YWHAH, 14_3_3 domain-containing protein in Cavia porcellus

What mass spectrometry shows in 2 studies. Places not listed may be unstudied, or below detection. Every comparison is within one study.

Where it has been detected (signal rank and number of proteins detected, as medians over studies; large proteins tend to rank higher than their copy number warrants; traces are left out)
- choroid [rank 830 of 6700 (1 study)]
- sclera [rank 870 of 6100 (1 study)]
- cochlea [rank 430 of 1300 (1 study)]
- retina [rank 1100 of 6600 (1 study)]